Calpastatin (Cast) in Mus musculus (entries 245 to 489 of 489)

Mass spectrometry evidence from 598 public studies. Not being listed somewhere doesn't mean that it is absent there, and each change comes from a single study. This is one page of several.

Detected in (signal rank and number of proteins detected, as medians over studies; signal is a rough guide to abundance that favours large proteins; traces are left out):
- MEF cells	no. 2200 of 5100 (1 study)
- calvaria	no. 2100 of 4600 (1 study)
- superior mesenteric artery	no. 1600 of 2400 (1 study)
- spinal cord neural stem cells	no. 2400 of 5400 (1 study)
- cortex	no. 2700 of 6700 (1 study)
- oocytes	no. 2300 of 4700 (2 studies, 1700 to 2800)
- neuroblastoma tumor	no. 3000 of 8200 (2 studies, 2600 to 3500)
- BMA3.1A7 cells	no. 2500 of 5500 (1 study)
- cancer-associated fibroblasts	no. 2500 of 5500 (1 study)
- cerebral cortex	no. 2800 of 6700 (4 studies, 1300 to 5200)
- bone marrow-derived dendritic cells (Mus musculus with Murine coronavirus)	no. 1700 of 2600 (1 study)
- cortical neurons	no. 3200 of 8600 (1 study)
- brain	no. 2900 of 6500 (18 studies, middle half 2500 to 3700)
- retina	no. 3300 of 7700 (1 study)
- spermatogonia	no. 3200 of 7300 (1 study)
- posterior presomitic mesoderm	no. 3300 of 7400 (1 study)
- J774A.1 cells	no. 3000 of 5900 (1 study)
- Hoxb8 progenitor cells	no. 2700 of 4800 (1 study)
- hematopoietic progenitor cells	no. 3200 of 6600 (1 study)
- cortical GFP-negative cells	no. 2600 of 4700 (1 study)
- splenic red pulp macrophages	no. 3100 of 6400 (1 study)
- pancreatic epithelial cells	no. 2900 of 5400 (1 study)
- microglia	no. 3100 of 6300 (7 studies, 2300 to 3900)
- striatum	no. 3200 of 6500 (4 studies, 3000 to 3400)
- neural retina	no. 2900 of 5300 (1 study)
- mini-oocytes	no. 3100 of 6000 (1 study)
- pluripotent stem cells	no. 3400 of 7000 (1 study)
- hypothalamus	no. 3500 of 7100 (3 studies, 2000 to 4600)
- embryonic stem cells	no. 3100 of 5300 (13 studies, middle half 2700 to 3400)
- gastruloids	no. 3300 of 5500 (1 study)
- MIN6 cells	no. 4100 of 8300 (1 study)
- spermatocytes	no. 3800 of 7000 (1 study)
- anterior presomitic mesoderm	no. 4100 of 7500 (1 study)
- spinal cord stem cell cultures	no. 4200 of 7700 (1 study)
- somites	no. 4300 of 7500 (1 study)
- N9 microglia	no. 4000 of 6300 (1 study)
- prefrontal cortex	no. 4000 of 6200 (1 study)
- NSC-34 cells	no. 4300 of 6300 (1 study)
- kidney tubules	no. 4400 of 6600 (1 study)

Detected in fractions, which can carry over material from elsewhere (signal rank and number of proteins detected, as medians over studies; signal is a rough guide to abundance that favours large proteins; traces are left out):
- blood plasma, extracellular vesicles	no. 78 of 1500 (1 study)
- primary myoblasts, cytoplasm	no. 180 of 3800 (1 study)
- skeletal muscle, cytosol	no. 250 of 1500 (1 study)
- 9091 pancreatic cancer cells, culture medium	no. 360 of 2700 (1 study)
- C2C12 cells, cytoplasm	no. 590 of 6900 (1 study)
- dental epithelium, nucleus	no. 350 of 2000 (1 study)
- heart left ventricle, soluble fraction	no. 490 of 3800 (1 study)
- MH-S cells, extracellular vesicles	no. 530 of 4300 (1 study)
- liver, post-nuclear supernatant	no. 540 of 3800 (1 study)
- gastrocnemius muscle, soluble fraction	no. 600 of 4300 (1 study)
- bone marrow, cytoplasm	no. 800 of 7300 (1 study)
- bone marrow-derived dendritic cells, phagosomes	no. 480 of 2300 (1 study)
- lung, nuclear extract	no. 870 of 7400 (1 study)
- bone marrow neutrophils, neutrophil extracellular traps	no. 710 of 4600 (1 study)
- gonadal white adipocytes, culture medium	no. 900 of 6900 (1 study)
- iKras PDAC cells, OOPS organic phase	no. 590 of 2600 (1 study)
- embryonic fibroblasts, membranes	no. 710 of 3700 (1 study)
- astrocytes, culture medium	no. 680 of 3400 (1 study)
- iKras PDAC cells, RNA-bound proteins (OOPS interface)	no. 570 of 2200 (1 study)
- hepatic stellate cells, cytosol	no. 820 of 3100 (1 study)
- prefrontal cortex, synaptic membranes	no. 820 of 3100 (1 study)
- kidney, nuclear extract	no. 1300 of 7200 (1 study)
- bone marrow neutrophils, neutrophil extracellular traps (Mus musculus with SFTS virus)	no. 970 of 4200 (1 study)
- bone marrow, membranes	no. 1400 of 8500 (1 study)
- pancreatic cancer cells, culture medium	no. 840 of 2800 (1 study)
- liver, nuclear extract	no. 1300 of 6500 (1 study)
- heart, membranes	no. 1300 of 4900 (1 study)

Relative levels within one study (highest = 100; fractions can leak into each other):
- glomerular endothelial cells 100, mesangial cells 39, podocytes 28
- liver 100, kidney 76, brain 23
- intestinal smooth muscle 100, intestinal villus 15, intestinal crypt (Paneth cell-enriched) 14
- spleen 100, thymus 85, lung 52
- late 2-cell embryo 100, 4-cell embryo 98, MII oocytes 83, late 1-cell embryo 83, down to blastocyst 35
- cultured microglia 100, BV-2 cells 43, microglia 26
- liver 100, kidney 81, brain 43
- heart 100, subcutaneous white adipose tissue 86, gonadal adipose tissue 80, skeletal muscle 67, down to brain 12
- paw skin 100, sciatic nerve 39, dorsal root ganglion 19, dorsal spinal cord 5
- posterior presomitic mesoderm 100, anterior presomitic mesoderm 55, somites 48

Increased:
- mouse 661W photoreceptor-derived cells | 50 uM H2O2 for 12 h vs untreated | 1.4× (n=3)
- single pre-implantation mouse embryos | mTOR inhibitor (5 days) vs normal E4.5 | 1.9× (n=4)
- membrane fraction of bone marrow cells from INR leukemic mice co-cultured with bone marrow endothelial cells | Compound 27 Elovl1 inhibitor (7 days) vs vehicle | 1.7× (n=3)
- C2C12 mouse myotubes | sorafenib vs DMSO | 1.7× (n=3)
- mouse E14Tg2a embryonic stem cells | PD0325901 only (CHIR99021 withdrawn) for 3 days vs 2iL | 1.7× (n=3)
- mouse CCE embryonic stem cells | Lsd1 knockout vs wild type | 1.3× (n=4)
- mouse EPP2 pancreatic cancer cells with doxycycline-induced Cas9 | Elp3 knockout vs control, both DMSO | 1.7× (n=5)
- mouse EPP2 pancreatic cancer cells with doxycycline-induced Cas9 | Ctu1 knockout vs control, both with 50 nM rapamycin | 1.8× (n=5)
- mouse EPP2 pancreatic cancer cells with doxycycline-induced Cas9 | Elp3 knockout vs control, both with 50 nM rapamycin | 1.9× (n=5)
- mouse EPP2 pancreatic cancer cells with doxycycline-induced Cas9 | 50 nM rapamycin (40 h) vs DMSO in Ctu1 knockout cells | 1.8× (n=5)
- mouse EPP2 pancreatic cancer cells with doxycycline-induced Cas9 | 50 nM rapamycin (40 h) vs DMSO in Elp3 knockout cells | 1.6× (n=5)
- ultrapure mitochondria isolated from hearts of 17-week-old mice | Ssbp1 knockout vs control | 2.9× (n=5)
- neutrophils differentiated from mouse Hoxb8 cells for 4 days vs mouse Hoxb8 cell-derived progenitors, before differentiation | day 4 neutrophils vs day 0 progenitors, control cells | 2.9× (n=3)
- immortalized adult-derived mouse microglial (IMG) cells | LPS (24 h) vs untreated, in wild type cells | 1.8× (n=3)
- immortalized adult-derived mouse microglial (IMG) cells | LPS (24 h) vs untreated, in Kdm5b knockout cells | 1.6× (n=3)
- immortalized mouse macrophages with CRISPR MARCKS knockout | LPS (24 h) vs untreated, in MARCKS knockout cells | 3.4× (n=3)
- mini-gut organoids grown from mouse Lgr5+ intestinal stem cells in Matrigel | differentiated enterocyte-like state (Wnt inhibition with IWP-2) vs crypt-like state (Wnt stimulation with CHIR99021) | 1.7× (n=3)
- mini-gut organoids grown in Matrigel from mouse Lgr5+ intestinal stem cells | differentiated (Wnt inhibition, IWP-2) vs crypt-like (Wnt stimulation, CHIR99021) | 1.7× (n=3)
- small intestinal organoids from VillinCreER T2 Cdk8 flox/flox Cdk19 knockout mice | 4-OHT-induced Cdk8 deletion (Cdk8/19 knockout) vs ethanol vehicle | 1.7× (n=3)
- livers of adult female mice after 24 h fasting | hepatocyte Tsc1 knockout with RagA GTP vs wild type | 1.8× (n=4)
- liver of mice | advanced NASH (fibrotic) vs normal | 1.6× (n=8)
- cytoplasmic fraction of livers from 3-month-old C57BL/6 mice | hepatocyte-specific Atg7 knockout vs control | 2.6×
- cytoplasmic fraction of livers from 3-month-old C57BL/6 mice | hepatocyte Atg7 knockout with p62 S351A vs control | 2.3×
- mouse lung tumor-derived cells expressing Eml4-Alk variant 1 | brigatinib vs DMSO | 5.4× (n=4)
- mouse lung tumor-derived cells expressing Eml4-Alk variant 1 | lorlatinib vs DMSO | 3.3× (n=4)
- mouse macrophages in culture | Neisseria OMVs (50 µg/mL, 24 h) vs PBS | 1.6× (n=3)
- paw skin (dermis and epidermis) of C57BL/6J mice | 14-week-old vs 4-week-old females | 1.6× (n=4)
- sorted male germ cells from mouse testis | round spermatids vs late diplotene spermatocytes | 3× (n=3)
- superior mesenteric artery of 14-week-old mice | smooth muscle-specific LRP1 knockout vs wild type | 1.8× (n=4)

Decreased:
- primary B cells from mouse lymph nodes, activated in culture | LPS + IL-4 stimulation vs naive | 1.7× (n=3)
- primary B cells from mouse lymph nodes | activated vs naive | 1.7× (n=3)
- CD19+ B cells sorted from lymph nodes of adult C57BL/6 mice | LPS and IL-4 (24 h) vs naive | 1.8× (n=3)
- splenic CD23+ B cells from mice, purified and stimulated in vitro | TLR9 ligand added vs none, in wild-type B cells stimulated with anti-IgM and anti-CD40 | 1.4× (n=4)
- splenic CD23+ B cells from mice, purified and stimulated in vitro | TLR9 ligand added vs none, in Rock1 knockout B cells stimulated with anti-IgM and anti-CD40 | 1.4× (n=4)
- B cells purified from lymph nodes of adult C57BL/6 mice | anti-CD40 + IL-4 (40 h) vs naive | 2.1× (n=3)
- B cells purified from lymph nodes of adult C57BL/6 mice | anti-IgM (40 h) vs naive | 1.8× (n=3)
- B cells purified from lymph nodes of adult C57BL/6 mice | anti-IgM + anti-CD40 (40 h) vs naive | 2.4× (n=3)
- B cells purified from lymph nodes of adult C57BL/6 mice | anti-IgM + anti-CD40 + IL-4 (40 h) vs naive | 2.1× (n=3)
- B cells purified from lymph nodes of adult C57BL/6 mice | anti-IgM + IL-4 (40 h) vs naive | 2× (n=3)
- blastocysts from C57BL/6J female x PWK/PhJ male mice, cultured in vitro from 8-cell embryos vs full-grown oocytes of C57BL/6J female mice | blastocyst vs full-grown oocyte | 3.5× (n=2)
- brown adipose tissue of mice | 12 weeks high-fat diet vs chow diet, in wild type | 1.5× (n=4)
- primary CD4+ T cells from mice transduced with an empty vector | CD3/CD28 activation for 24 h vs non-stimulated, empty vector | 1.6× (n=4)
- primary CD4+ T cells from mice transduced with an empty vector | CD3/CD28 activation for 48 h vs non-stimulated, empty vector | 1.8× (n=4)
- CD8+ T cells from wild-type mice | CD3/CD28 stimulation for 48 h vs not stimulated, Foxk1 knockout | 2.7× (n=4)
- EpCAM+ colonic epithelial cells sorted from distal colon of C57BL/6 mice | wild-type C. rodentium-attached cells (6 dpi) vs uninfected | 1.4× (n=3)
- EpCAM+ colonic epithelial cells sorted from distal colon of C57BL/6 mice | CRM12 C. rodentium-attached cells (6 dpi) vs uninfected | 1.9× (n=3)
- mouse embryonic fibroblasts and early iPSC colonies during reprogramming with Yamanaka factors | CYLD-deficient vs wild-type, day 3 of reprogramming | 2.1× (n=3)
- mouse embryonic fibroblasts and early iPSC colonies during reprogramming with Yamanaka factors | CYLD-deficient vs wild-type, day 4 of reprogramming | 3.7× (n=3)
- mouse embryonic fibroblasts and early iPSC colonies during reprogramming with Yamanaka factors | day 3 vs day 0 of reprogramming, wild-type | 1.6× (n=3)
- mouse embryonic stem cells (E14TG2a) differentiated towards epiblast-like cells | 48 h of epiblast-like cell induction vs untreated | 1.8× (n=4)
- mouse embryonic stem cells (E14TG2a) differentiated towards epiblast-like cells | 72 h of epiblast-like cell induction vs untreated | 2.3× (n=4)
- mouse E14Tg2a embryonic stem cells | serum/LIF steady state vs 2iL ground state | 1.7× (n=3)
- mouse E14Tg2a embryonic stem cells | 2iL to serum/LIF for 3 days vs 2iL | 1.7× (n=3)
- mouse E14Tg2a embryonic stem cells | 2iL to serum/LIF for 7 days vs 2iL | 1.6× (n=3)
- mouse embryonic stem cell-derived gastruloids | 48 h vs 0 h | 2.1× (n=3)
- mouse embryonic stem cell-derived gastruloids | 120 h vs 0 h | 2.7× (n=3)
- NP-40 soluble fraction of left ventricles of 14-17 week old mice | Rbm20 R636Q knock-in vs wild type | 1.3× (n=6)
- mouse embryonic fibroblast (MEF) cells | osmotic stress (sucrose 450 mosm/L, 24 h) vs control medium, both mock transfected | 1.6× (n=5)
- oocyte-like cells (mini-oocytes) induced in culture from mouse embryonic stem cells vs fully grown oocytes collected from ovaries of mice | 4F mini-oocytes (day 21) vs in vivo fully grown oocytes | 1.7× (n=3)
- naive CD4+ T cells purified from spleens of mice | 24 h activation with anti-CD3/CD28 vs resting, young mice | 1.8× (n=3)
- oocytes isolated from mouse ovaries | postnatal day 10 vs day 5 | 1.7× (n=6)
- oocytes isolated from mouse ovaries | postnatal day 15 vs day 10 | 2.7× (n=6)
- primary hepatocytes isolated from liver of adult male C57BL/6NTac mice and 2D-cultured vs liver of adult male C57BL/6NTac mice | 24 h 2D culture of primary hepatocytes vs whole liver | 3.5× (n=8)
- flow-sorted splenic CD4+ T cells from Plasmodium chabaudi-infected mice at day 6 of infection | activated (CD11a-positive) vs control (CD11a-negative) CD4+ T cells, in wild-type mice | 1.7× (n=3)
- flow-sorted splenic CD4+ T cells from Plasmodium chabaudi-infected mice at day 6 of infection | activated (CD11a-positive) vs control (CD11a-negative) CD4+ T cells, in P2rx7 knockout mice | 2.2× (n=3)
- testes of adult mice | Mov10l1 conditional knockout vs littermate control | 3.7× (n=5)

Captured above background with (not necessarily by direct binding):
- streptavidin pull-downs from brainstem of adult mice | TH-Cre;Rosa26-TurboID biotinylated-protein pull-down vs wild-type without TurboID | quantified only in TurboID mice (n=3)
- streptavidin pull-downs of biotinylated proteins from BV-2 mouse microglia expressing TurboID alone vs streptavidin pull-downs of biotinylated proteins from untransduced BV-2 mouse microglia | TurboID-expressing cells vs untransduced cells, both with biotin and PBS | quantified only in TurboID PBS (n=3)
- streptavidin pull-downs of biotinylated proteins from S-phase synchronized mouse NIH3T3 cells | MCM2-TurboID pull-down vs control | 2.6× (n=2)
- streptavidin pull-downs of biotinylated proteins from S-phase synchronized mouse NIH3T3 cells | POLE3-TurboID pull-down vs control | 3.4× (n=2)
- streptavidin pull-downs of biotinylated proteins from S-phase synchronized mouse NIH3T3 cells | POLE4-TurboID pull-down vs control | 2.6× (n=2)
- streptavidin pull-downs from sternocleidomastoid muscle of biotin-injected mice | neurofascin-155-TurboID proximity labelling vs no-TurboID control | quantified only in Nfasc-TurboID (n=2)
- streptavidin pull-downs of APEX2-biotinylated proteins from the striatum of adult mice with Anxa1-Cre-targeted dopamine axons | Anxa1-Cre APEX2 pull-down vs Cre-negative control, Lrrk2 G2019S vehicle | quantified only in G2019S vehicle (n=3)

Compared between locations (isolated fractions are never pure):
- Mus musculus | isolated brain endothelial cells vs full brain tissue | 7× higher (n=4)
- Mus musculus synaptic membranes | cerebellum vs hippocampus, males | 2.7× lower (n=4)
- Mus musculus | GFP-positive interneurons vs GFP-negative cells, both sham | 5.3× higher (n=6)
- Mus musculus | cTECs vs mTECs | 1.3× higher (n=3)
- Mus musculus | distal vs proximal colon epithelium | 2.2× lower (n=4)
- Mus musculus | dorsal spinal cord vs dorsal root ganglia | 3.5× lower (n=6)
- laser-capture microdissected regions of mouse small intestine | crypt region (Paneth cell-enriched) vs smooth muscle | 7× lower (n=3)
- Mus musculus | kidney vs brain | 3.2× higher (n=2)
- Mus musculus | kidney vs brain | 1.8× higher (n=2)
- Mus musculus | abscess vs cortex, 4 days post infection | 3.2× higher (n=3)
- Mus musculus | liver vs brain | 4.3× higher (n=2)
- Mus musculus | liver vs brain | 2.3× higher (n=2)
- Mus musculus | lung vs kidney | quantified only in lung (n=3)
- Mus musculus nuclear extract | lung vs liver, ZT7 | 2.5× higher (n=3)
- Mus musculus | mesangial cells vs endothelial cells | 2.5× lower (n=5)
- Mus musculus | sorted mast cells vs total peritoneal exudate cells | 1.8× lower (n=6)
- Mus musculus | podocytes vs endothelial cells | 3.7× lower (n=5)
- Mus musculus T-cell blasts | TIS vs parental cell lysate | 1.9× lower (n=3)

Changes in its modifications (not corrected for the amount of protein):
- S11 phosphorylation (P51125): mouse NIH3T3 cell clones stably expressing human Erk1 | day 3 vs day 1 after plating, Erk1 R84H | 8.5× lower (n=3)
- S120 phosphorylation (P51125): mouse 3T3-L1 adipocytes differentiated in culture | insulin (100 nM, 10 min) vs no insulin, in control cells | 1.9× higher (n=6)
- S120 phosphorylation (P51125): mouse 3T3-L1 adipocytes differentiated in culture | insulin (100 nM, 10 min) vs no insulin, in MPQ-treated cells | 1.7× higher (n=4)
- S120 phosphorylation (P51125): mouse 3T3-L1 adipocytes differentiated in culture | chronic insulin vs untreated, both insulin-stimulated | 3.2× higher (n=4)
- S120 phosphorylation (P51125): mouse 3T3-L1 adipocytes differentiated in culture | dexamethasone vs untreated, both insulin-stimulated | 1.8× lower (n=4)
- S120 phosphorylation (P51125): mouse 3T3-L1 adipocytes differentiated in culture | chronic insulin vs untreated, both unstimulated | 3.2× higher (n=4)
- S165 phosphorylation (P51125): ULK1/ULK2 double knockout mouse embryonic fibroblasts | human ULK1 re-expression vs vector control, both starved in HBSS | 2.4× higher (n=5)
- S219 phosphorylation (P51125): 3T3-L1 adipocytes differentiated in culture from fibroblasts | BCNU and auranofin (2 h) vs untreated, both stimulated with insulin | 1.5× higher (n=4)
- S219 phosphorylation (P51125): 3T3-L1 adipocytes differentiated in culture from fibroblasts | insulin stimulation vs no insulin, both untreated | 2.4× higher (n=4)
- S219 phosphorylation (P51125): mouse 3T3-L1 adipocytes differentiated in culture | insulin (100 nM, 10 min) vs no insulin, in control cells | 2.2× higher (n=6)
- S219 phosphorylation (P51125): mouse 3T3-L1 adipocytes differentiated in culture | insulin (100 nM, 10 min) vs no insulin, in dexamethasone-treated cells | 2.2× higher (n=4)
- S219 phosphorylation (P51125): mouse 3T3-L1 adipocytes differentiated in culture | insulin (100 nM, 10 min) vs no insulin, in MPQ-treated cells | 2.8× higher (n=4)
- S219 phosphorylation (P51125): mouse 3T3-L1 adipocytes differentiated in culture | insulin (100 nM, 10 min) vs no insulin, in antimycin A-treated cells | 1.8× higher (n=4); this study has 2 more such comparisons
- S219 phosphorylation (P51125): mouse Ba/F3 pro-B cells expressing JAK2 V617F | MEK inhibitor vs DMSO | 1.7× lower (n=4)
- S219 phosphorylation (P51125): mouse Ba/F3 pro-B cells expressing JAK2 V617F | Ybx1 shRNA knockdown vs non-targeting shRNA | 1.9× lower (n=4)
- S219 phosphorylation (P51125): mouse embryonic stem cells (E14TG2a) differentiated towards epiblast-like cells | 72 h of epiblast-like cell induction vs untreated | 3.2× lower (n=4)
- S219 phosphorylation (P51125): hippocampus of adult male C57BL/6N mice | pilocarpine-induced status epilepticus vs mock treatment, both 4 h after, diazepam given to both | 1.3× higher (n=4)
- S219 phosphorylation (P51125): mouse mammary tumour cells with a conditional p38a (Mapk14) allele, SILAC-labelled cultures, phosphopeptide-enriched | p38a deletion (4-hydroxytamoxifen) vs ethanol vehicle | 2× higher (n=7)
- S219 phosphorylation (P51125): isogenic mouse Neuro-2a cells expressing human apoE | apoE4 vs apoE3 expression | 4.2× lower (n=3)
- S219 phosphorylation (P51125): mouse NIH3T3 cell clones stably expressing human Erk1 | day 3 vs day 1 after plating, wild-type Erk1 | 1.8× lower (n=3)
- S223 phosphorylation (P51125): mouse 3T3-L1 adipocytes differentiated in culture | insulin (100 nM, 10 min) vs no insulin, in dexamethasone-treated cells | quantified only in dex insulin (n=4)
- S223 phosphorylation (P51125): mouse 3T3-L1 adipocytes differentiated in culture | TNF vs untreated, both unstimulated | 11× higher (n=4)
- S303 phosphorylation (P51125): 3T3-L1 adipocytes differentiated in culture from fibroblasts | insulin stimulation vs no insulin, both untreated | 5× higher (n=4)
- S303 phosphorylation (P51125): mouse 3T3-L1 adipocytes differentiated in culture | insulin (100 nM, 10 min) vs no insulin, in control cells | 4.3× higher (n=6)
- S303 phosphorylation (P51125): mouse 3T3-L1 adipocytes differentiated in culture | insulin (100 nM, 10 min) vs no insulin, in TNF-treated cells | 2.9× higher (n=4)
- S303 phosphorylation (P51125): mouse 3T3-L1 adipocytes differentiated in culture | insulin (100 nM, 10 min) vs no insulin, in MPQ-treated cells | 4.6× higher (n=4)
- S303 phosphorylation (P51125): mouse 3T3-L1 adipocytes differentiated in culture | insulin (100 nM, 10 min) vs no insulin, in antimycin A-treated cells | 2.8× higher (n=4); this study has 2 more such comparisons
- S303 phosphorylation (P51125): mouse Ba/F3 pro-B cells expressing JAK2 | JAK2 V617F vs wild-type JAK2, both untreated | 4.1× higher (n=4)
- S303 phosphorylation (P51125): mouse Ba/F3 pro-B cells expressing JAK2 | EPO vs untreated, wild-type JAK2 | 2.8× higher (n=4)
- S303 phosphorylation (P51125): mouse Ba/F3 pro-B cells expressing JAK2 | ruxolitinib and EPO vs EPO alone, wild-type JAK2 | 2.9× lower (n=4)
- S303 phosphorylation (P51125): mouse Ba/F3 pro-B cells expressing JAK2 V617F | MEK inhibitor vs DMSO | 2.8× lower (n=4)
- S303 phosphorylation (P51125): mouse Ba/F3 pro-B cells expressing JAK2 V617F | Ybx1 shRNA knockdown vs non-targeting shRNA | 1.8× lower (n=4)
- S303 phosphorylation (P51125): mouse Ba/F3 cells expressing FLT3-ITD with the insertion in the tyrosine kinase domain | quizartinib (1.5 h) vs untreated | 6.6× lower (n=4)
- S303 phosphorylation (P51125): mouse Ba/F3 cells expressing FLT3-ITD with the insertion in the tyrosine kinase domain | quizartinib (24 h) vs untreated | 4.9× lower (n=4)
- S303 phosphorylation (P51125): mouse embryonic stem cells (E14TG2a) differentiated towards epiblast-like cells | 72 h of epiblast-like cell induction vs untreated | 3.7× lower (n=4)
- S303 phosphorylation (P51125): mouse mammary tumour cells with a conditional p38a (Mapk14) allele, SILAC-labelled cultures, phosphopeptide-enriched | p38a deletion (4-hydroxytamoxifen) vs ethanol vehicle | 1.5× higher (n=7)
- S323 phosphorylation (P51125): mouse embryonic stem cells (E14TG2a) differentiated towards epiblast-like cells | 72 h of epiblast-like cell induction vs untreated | 4.6× lower (n=4)
- S324 phosphorylation (P51125): 3T3-L1 adipocytes differentiated in culture from fibroblasts | insulin stimulation vs no insulin, both untreated | 2.6× higher (n=4)
- S324 phosphorylation (P51125): mouse 3T3-L1 adipocytes differentiated in culture | insulin (100 nM, 10 min) vs no insulin, in control cells | 1.8× higher (n=6)
- S324 phosphorylation (P51125): mouse 3T3-L1 adipocytes differentiated in culture | insulin (100 nM, 10 min) vs no insulin, in dexamethasone-treated cells | 1.6× higher (n=4)
- S324 phosphorylation (P51125): mouse 3T3-L1 adipocytes differentiated in culture | insulin (100 nM, 10 min) vs no insulin, in MPQ-treated cells | 2.5× higher (n=4)
- S324 phosphorylation (P51125): mouse 3T3-L1 adipocytes differentiated in culture | dexamethasone vs untreated, both insulin-stimulated | 1.5× lower (n=4)
- S324 phosphorylation (P51125): mouse Ba/F3 pro-B cells expressing JAK2 | JAK2 V617F vs wild-type JAK2, both untreated | 3× higher (n=4)
- S324 phosphorylation (P51125): mouse Ba/F3 pro-B cells expressing JAK2 | EPO vs untreated, wild-type JAK2 | 1.8× higher (n=4)
- S324 phosphorylation (P51125): mouse Ba/F3 pro-B cells expressing JAK2 V617F | Ybx1 shRNA knockdown vs non-targeting shRNA | 1.6× lower (n=4)
- S324 phosphorylation (P51125): mouse embryonic stem cells (E14TG2a) differentiated towards epiblast-like cells | 30 min of epiblast-like cell induction vs untreated | 3.4× higher (n=4)
- S324 phosphorylation (P51125): mouse embryonic stem cells (E14TG2a) differentiated towards epiblast-like cells | 1 h of epiblast-like cell induction vs untreated | 3.7× higher (n=4)
- S444 phosphorylation (P51125): mouse NMuMG mammary epithelial cells stably expressing the indicated construct | Fgfr2 lacking exon 18 vs full-length Fgfr2 | 1.5× lower (n=4)
- S518 phosphorylation (P51125): mouse 3T3-L1 adipocytes differentiated in culture | insulin (100 nM, 10 min) vs no insulin, in control cells | 4.5× higher (n=6)
- S518 phosphorylation (P51125): mouse 3T3-L1 adipocytes differentiated in culture | insulin (100 nM, 10 min) vs no insulin, in chronic insulin-treated cells | 5.7× higher (n=4)
- S518 phosphorylation (P51125): mouse 3T3-L1 adipocytes differentiated in culture | insulin (100 nM, 10 min) vs no insulin, in dexamethasone-treated cells | 5.5× higher (n=4)
- S518 phosphorylation (P51125): mouse 3T3-L1 adipocytes differentiated in culture | insulin (100 nM, 10 min) vs no insulin, in TNF-treated cells | 3.1× higher (n=4); this study has 3 more such comparisons
- S518 phosphorylation (P51125): ULK1/ULK2 double knockout mouse embryonic fibroblasts | human ULK1 re-expression vs vector control, both starved in HBSS | 5.6× higher (n=5)
- S655 phosphorylation (P51125): mouse 3T3-L1 adipocytes differentiated in culture | dexamethasone vs untreated, both insulin-stimulated | 3.1× lower (n=4)
- S655 phosphorylation (P51125): ULK1/ULK2 double knockout mouse embryonic fibroblasts | human ULK1 re-expression vs vector control, both starved in HBSS | 3.6× higher (n=5)
- S730 phosphorylation (P51125): mouse NMuMG mammary epithelial cells stably expressing the indicated construct | Fgfr2 lacking exon 18 overexpression vs GFP | quantified only in GFP control (n=4)
- S81 phosphorylation (P51125): ULK1/ULK2 double knockout mouse embryonic fibroblasts | HBSS starvation (1 h) vs fed DMEM, in ULK1-re-expressing cells | 1.6× higher (n=5)
- S81 phosphorylation (P51125): mouse embryonic stem cells grown in SILAC medium | etoposide (0.5 µM, 4 h) vs untreated | 1.6× lower (n=2)
- T216 phosphorylation (P51125): mouse mammary tumour cells with a conditional p38a (Mapk14) allele, SILAC-labelled cultures, phosphopeptide-enriched | p38a deletion (4-hydroxytamoxifen) vs ethanol vehicle | 1.8× higher (n=7)
- T224 phosphorylation (P51125): mouse 3T3-L1 adipocytes differentiated in culture | insulin (100 nM, 10 min) vs no insulin, in dexamethasone-treated cells | quantified only in dex insulin (n=4)
- T224 phosphorylation (P51125): mouse 3T3-L1 adipocytes differentiated in culture | insulin (100 nM, 10 min) vs no insulin, in MPQ-treated cells | 3.7× higher (n=4)
- T224 phosphorylation (P51125): mouse embryonic stem cells (E14TG2a) differentiated towards epiblast-like cells | 72 h of epiblast-like cell induction vs untreated | 2.2× lower (n=4)
- T224 phosphorylation (P51125): mouse NIH3T3 cell clones stably expressing human Erk1 | day 3 vs day 1 after plating, wild-type Erk1 | 7.7× lower (n=3)
- T224 phosphorylation (P51125): mouse NIH3T3 cell clones stably expressing human Erk1 | day 3 vs day 1 after plating, Erk1 R84H | 3.8× lower (n=3)
- T224 phosphorylation (P51125): mouse NIH3T3 cell clones stably expressing human Erk1 | day 3 vs day 1 after plating, Erk1 R84S | 2.7× lower (n=3)
- T309 phosphorylation (P51125): mouse 3T3-L1 adipocytes differentiated in culture | insulin (100 nM, 10 min) vs no insulin, in control cells | 5.4× higher (n=6)
- T309 phosphorylation (P51125): mouse 3T3-L1 adipocytes differentiated in culture | chronic insulin vs untreated, both insulin-stimulated | 5.3× lower (n=4)
- T309 phosphorylation (P51125): mouse Ba/F3 pro-B cells expressing JAK2 | EPO vs untreated, wild-type JAK2 | 5.4× higher (n=4)
- T309 phosphorylation (P51125): mouse Ba/F3 pro-B cells expressing JAK2 | ruxolitinib and EPO vs EPO alone, wild-type JAK2 | 2.3× lower (n=4)
- T309 phosphorylation (P51125): mouse embryonic stem cells (E14TG2a) differentiated towards epiblast-like cells | 30 min of epiblast-like cell induction vs untreated | quantified only in 30 min (n=4)
- T467 phosphorylation (P51125): Erk1-knockout, Erk2-null mouse embryonic stem cells expressing analogue-sensitive Erk2 Q103A and inducible cRAF-ErT2 | 4OHT induction of cRAF-ErT2 (2 h) vs non-induced, both with DMSO | 3× higher (n=3)
- T467 phosphorylation (P51125): Erk1-knockout, Erk2-null mouse embryonic stem cells expressing analogue-sensitive Erk2 Q103A and inducible cRAF-ErT2 | 1-NM-PP1 vs DMSO pretreatment, both with 4OHT induction | 2.2× lower (n=3)
- T467 phosphorylation (P51125): quiescent primary lung fibroblasts from mice, grown to confluence in culture | 32 °C vs 37 °C, both in 350 mOsm/l medium | 2.2× lower (n=2)
- T479 phosphorylation (P51125): mouse 3T3-L1 adipocytes differentiated in culture | chronic insulin vs untreated, both insulin-stimulated | 1.9× higher (n=4)
- T479 phosphorylation (P51125): ULK1/ULK2 double knockout mouse embryonic fibroblasts | HBSS starvation (1 h) vs fed DMEM, in ULK1-re-expressing cells | 2.1× higher (n=5)
- T479 phosphorylation (P51125): mouse embryonic stem cells (E14TG2a) differentiated towards epiblast-like cells | 72 h of epiblast-like cell induction vs untreated | 2.4× lower (n=4)
- T479 phosphorylation (P51125): mouse embryonic stem cells grown in SILAC medium | etoposide (0.5 µM, 4 h) vs untreated | 1.6× lower (n=2)
- T479 phosphorylation (P51125): isogenic mouse Neuro-2a cells expressing human apoE | apoE4 vs apoE3 expression | 4.7× lower (n=3)